== Chlorocebus sabaeus PPM1G Protein phosphatase, Mg2+/Mn2+ dependent 1G ==

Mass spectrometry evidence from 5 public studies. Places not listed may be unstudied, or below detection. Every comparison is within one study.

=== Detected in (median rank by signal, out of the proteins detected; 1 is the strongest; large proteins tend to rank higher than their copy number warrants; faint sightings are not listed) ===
Vero E6 cells [#470 of 5100 (2 studies, 430 to 500)]
COS-7 cells [#990 of 7900 (1 study)]
Vero E6 cells (Chlorocebus sabaeus with Severe acute respiratory syndrome coronavirus 2) [#780 of 4300 (4 studies, 480 to 960)]